**NAP1L5, Nucleosome assembly protein 1-like 5, Homo sapiens [Q96NT1]**

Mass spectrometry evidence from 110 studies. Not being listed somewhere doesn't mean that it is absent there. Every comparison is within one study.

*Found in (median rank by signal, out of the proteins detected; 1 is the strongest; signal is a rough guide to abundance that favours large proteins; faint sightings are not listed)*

germinal vesicle oocytes | #330 of 6000 (1 study)
2-cell embryo | #340 of 6100 (1 study)
neurons | #770 of 5800 (1 study)
iPSC-derived dopaminergic neurons | #1100 of 8800 (1 study)
telencephalic organoids | #910 of 5900 (1 study)
sensorimotor cortex | #720 of 3200 (1 study)
middle temporal gyrus | #720 of 3200 (1 study)
double-positive cells | #1100 of 5800 (1 study)
blastocyst | #1100 of 5800 (1 study)
neural progenitor cells | #1700 of 5700 (1 study)
cerebral organoids | #2300 of 6800 (5 studies, 1300 to 3400)
frontal cortex | #1900 of 4100 (3 studies, 1800 to 3300)
iPSC-derived midbrain dopaminergic neurons | #2400 of 6800 (2 studies, 2100 to 2700)
parietal cortex | #1800 of 3700 (1 study)
dorsolateral prefrontal cortex | #1600 of 2800 (1 study)
temporal lobe | #1900 of 3800 (1 study)
brain | #2100 of 4300 (2 studies, 1400 to 2700)
HAP1 cells | #2700 of 7100 (7 studies, 1900 to 4200)
HCT-15 cells | #2500 of 5900 (2 studies, 1300 to 3600)
cerebral cortex | #2200 of 4700 (2 studies, 1900 to 2500)
aortic smooth muscle cells | #2400 of 5300 (1 study)
hippocampus | #2100 of 4100 (2 studies, 2000 to 2200)
temporal cortex | #2300 of 4800 (2 studies, 2200 to 2500)
occipital cortex | #2100 of 3800 (1 study)
prefrontal cortex | #3300 of 8500 (1 study)
cerebellum | #2200 of 3800 (3 studies, 1900 to 2500)
induced neurons | #2500 of 4700 (4 studies, 1800 to 3400)
premotor cortex | #2200 of 3700 (1 study)
brainstem | #2300 of 4000 (1 study)
glioblastoma tumor | #2100 of 3100 (1 study)
pheochromocytoma cells | #2200 of 3600 (1 study)
olfactory bulb | #2300 of 3300 (1 study)
mammary xenograft tumor (Homo sapiens with Mus musculus) | #3700 of 8100 (1 study)
SK-MEL-147 cells | #3800 of 8000 (1 study)
differentiated neural progenitor cells | #3300 of 5900 (1 study)
Merkel cell carcinoma xenograft tumor (Homo sapiens with Mus musculus) | #4500 of 11000 (1 study)
aortic endothelial cells | #4100 of 8600 (1 study)
lung endothelial cells | #4100 of 8500 (1 study)
SH-SY5Y cells | #3700 of 7100 (7 studies, 3000 to 5800)
kidney endothelial cells | #4100 of 8500 (1 study)
SK-N-SH cells (Homo sapiens with Severe acute respiratory syndrome coronavirus 2) | #3100 of 4600 (1 study)
MEG-01 cells | #3800 of 7300 (2 studies, 2800 to 4900)
iPSC-derived neurons | #4100 of 8100 (3 studies, 3100 to 5500)
articular chondrocytes | #3900 of 7200 (1 study)
DAOY cells | #3900 of 7000 (1 study)
choroid plexus organoids | #3700 of 6300 (1 study)
brain endothelial cells | #4300 of 8500 (1 study)
iPSC-derived retinal pigment epithelium | #4100 of 7600 (1 study)
medulloblastoma | #4100 of 7200 (1 study)
LGG275 astrocytoma cells | #3500 of 5300 (1 study)
cardiac endothelial cells | #4500 of 8400 (1 study)
Jurkat cells | #4100 of 7100 (2 studies, 3900 to 4300)
BLM cells | #4300 of 7700 (1 study)
lymphoma cell lines | #4700 of 9100 (1 study)
MEL202 R625G-DEG cells | #4400 of 7900 (1 study)
melanoma cells | #4300 of 7400 (1 study)
cholangiocytes | #4400 of 7500 (1 study)
liver | #4400 of 7500 (2 studies, 3500 to 5400)
RC-K8 cells | #4600 of 7800 (1 study)
cancer cell lines | #4500 of 7300 (1 study)
K562 cells | #4500 of 7100 (5 studies, 2500 to 5300)
pancreatic islets | #4600 of 6900 (1 study)
thoracic aorta | #4600 of 6800 (1 study)
blood outgrowth endothelial cells | #5100 of 8300 (1 study)
liver endothelial cells | #5200 of 8400 (1 study)
HUVEC | #5500 of 8900 (2 studies, 5000 to 6100)
MAST109 cells | #5500 of 8700 (1 study)
LP-1 cells | #5300 of 8100 (1 study)
SK-MEL-2 cells | #5400 of 8000 (1 study)
IMR-90 cells | #5200 of 7500 (1 study)
JJN-3 cells | #5600 of 8400 (1 study)
LS180 cells | #6400 of 11000 (1 study)
SK-MEL-28 cells | #6400 of 11000 (1 study)
LPS141 cells | #5600 of 8200 (1 study)
MDA-MB-231 cells | #5700 of 8600 (2 studies, 5000 to 6500)
endothelial colony forming cells | #5700 of 8300 (1 study)
DLD-1 cells | #6100 of 9300 (2 studies, 6000 to 6100)
iPSC-derived macrophages | #6000 of 9100 (1 study)
HCT116 cells | #6900 of 11000 (1 study)
MDA-MB-468 cells | #7500 of 11000 (1 study)

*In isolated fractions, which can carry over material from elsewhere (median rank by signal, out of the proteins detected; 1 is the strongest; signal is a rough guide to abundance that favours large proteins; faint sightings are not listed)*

frontal cortex, sarkosyl-insoluble fraction | #84 of 2100 (1 study)
hippocampus, lysis buffer extract | #1000 of 4300 (1 study)
hippocampus, RIPA buffer extract | #1100 of 4200 (1 study)

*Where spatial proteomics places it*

cytosol (UniProt gives nucleus) | iNeurons

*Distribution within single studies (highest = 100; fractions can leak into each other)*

HCC38 cells 100, MDA-MB-157 cells 54, CAL-51 cells 51, SUM149PT cells 35, down to T47D cells 20
MDA-MB-453 cells 100, MDA-MB-468 cells 93, HCC1599 cells 88, HCC2157 cells 56, down to BT-549 cells 26
COG-LL-402h cells 100, COG-LL-332h cells 89, NALM-16 cells 85, MOLT-16 cells 75, down to DND-41 cells 7
SK-MEL-147 cells 100, BLM cells 72, Jurkat cells 66, K562 cells 57, down to NCI-H1975 cells 16

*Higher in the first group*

Alzheimer's disease vs age-matched controls, in angular gyrus of human brain, sarkosyl-insoluble fraction: 3.5-fold (n=44)
14 days of differentiation (PBS) vs undifferentiated, in human neural stem cells differentiated in culture for 14 days vs human neural stem cells in culture: 2.6-fold (n=3)
embryoid body differentiation vs undifferentiated stem cells, in embryoid bodies differentiated from human H9 embryonic stem cells vs human H9 embryonic stem cells: 1.8-fold (n=3)
orthochromatic stage vs polychromatophilic stage, in FACS-sorted erythroid cells from in vitro differentiation of human CD34+ hematopoietic stem and progenitor cells: 1.6-fold (n=4)
DMAG-17 (3 days) vs untreated, in proliferative early-passage human IMR90 lung fibroblasts: 1.5-fold (n=3)
day 1 vs day 0 of neuronal differentiation, in H9 human embryonic stem cells differentiating into induced neurons by NGN2 induction: 3.8-fold (n=2)
day 2 vs day 0 of neuronal differentiation, in H9 human embryonic stem cells differentiating into induced neurons by NGN2 induction: 5.2-fold (n=2)
day 4 vs day 0 of neuronal differentiation, in H9 human embryonic stem cells differentiating into induced neurons by NGN2 induction: 4.6-fold (n=2)
day 6 vs day 0 of neuronal differentiation, in H9 human embryonic stem cells differentiating into induced neurons by NGN2 induction: 6.1-fold (n=2); this study has 3 more such comparisons
9 days of differentiation vs undifferentiated iPSCs, in human iPSC-derived NGN2-induced glial-free excitatory neurons (igNeurons) differentiated from iPSCs: quantified only in Day 9 (n=3)
day 40 neurons vs undifferentiated iPSCs, in human iPSC-derived NGN2-induced glial-free excitatory neurons (igNeurons) differentiated from iPSCs: quantified only in Day 40 (n=3)
day 7 of neuronal induction vs undifferentiated iPSCs, in human iPSC-derived cells carrying doxycycline-inducible NGN2, cultured feeder-free: quantified only in Day 7 neurons (n=3)
day 14 of neuronal induction vs undifferentiated iPSCs, in human iPSC-derived cells carrying doxycycline-inducible NGN2, cultured feeder-free: quantified only in Day 14 neurons (n=3)
day 3 of neuronal differentiation vs undifferentiated iPSCs, in human KOLF2.1J iPSCs differentiated into neurons in culture: 1.6-fold (n=5)
day 7 of neuronal differentiation vs undifferentiated iPSCs, in human KOLF2.1J iPSCs differentiated into neurons in culture: 3.3-fold (n=5)
day 10 of neuronal differentiation vs undifferentiated iPSCs, in human KOLF2.1J iPSCs differentiated into neurons in culture: 4.9-fold (n=5)
day 14 of neuronal differentiation vs undifferentiated iPSCs, in human KOLF2.1J iPSCs differentiated into neurons in culture: 5.1-fold (n=5); this study has 2 more such comparisons
day 8 vs day 0 of neuronal induction, 2D culture, in human ReNcell neural stem cells differentiated into neurons: 1.7-fold (n=2)
day 3 vs day 0 of neuronal induction, 3D culture, in human ReNcell neural stem cells differentiated into neurons: 1.9-fold (n=2)
day 60 vs day 40, in intact dorsal forebrain-enriched telencephalic organoids grown from human H9 embryonic stem cells: 1.4-fold (n=3)

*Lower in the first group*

IFNα2a vs untreated, in USP18 knockout, in human HAP1 cells: quantified only in KO (n=3)
gefitinib-resistant HCC827/GR vs parental HCC827, in human HCC827 lung adenocarcinoma cells: quantified only in HCC827 parental (n=3)
FAM134A/B/C, TEX264 and CCPG1 quintuple knockout vs wild type, in day-12 induced neurons derived from human H9 embryonic stem cells: 1.4-fold (n=3)
iPSC 201B7 vs parental dermal fibroblasts, in human induced pluripotent stem cells 201B7 vs human dermal fibroblasts HDF1388 in culture: 2.1-fold (n=3)
MALAT1 knockdown vs negative control, in human LM3 hepatocellular carcinoma cells: quantified only in control (n=3)
day 120 vs day 40 in hSYN1::dTomato+ neurons, in hSYN1::dTomato-positive cells FACS-sorted from telencephalic organoids grown from human H9 dual reporter stem cells: 1.7-fold (n=3)
differentiated vs undifferentiated, wild type, in human SH-SY5Y neuroblastoma cells: 1.9-fold (n=3)
heterozygous USP7 knockout vs wild type, undifferentiated, in human SH-SY5Y neuroblastoma cells: 1.5-fold (n=3)
etoposide-resistant WERI-ETOR vs parental WERI-RB1, in human WERI-RB1 retinoblastoma cells: 2.3-fold (n=5)

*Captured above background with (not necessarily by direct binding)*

PSMB4-tagged pull-down vs untagged wild-type control, not crosslinked, in streptavidin pull-downs from human HCT116 cells: 2.2-fold (n=3)

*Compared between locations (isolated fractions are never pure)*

nucleus vs cytosol, resting cells, in Homo sapiens CD4+ T cells: 7.1-fold lower (n=3)
HLE cells vs PH5CH hepatocytes, in Homo sapiens: quantified only in HLE (n=3)
hSYN1::dTomato+ neurons vs SOX2::EGFP+ progenitors at day 40, in Homo sapiens: 2.3-fold higher (n=3)
hSYN1::dTomato+ neurons vs SOX2::EGFP+ progenitors at day 60, in Homo sapiens: 1.7-fold higher (n=3)

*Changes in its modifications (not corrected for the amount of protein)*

K107 acetylation (Q96NT1): HDAC3 knockout with catalytically inactive HDAC3 vs wild type, in human HAP1 cells: 1.4-fold lower (n=3)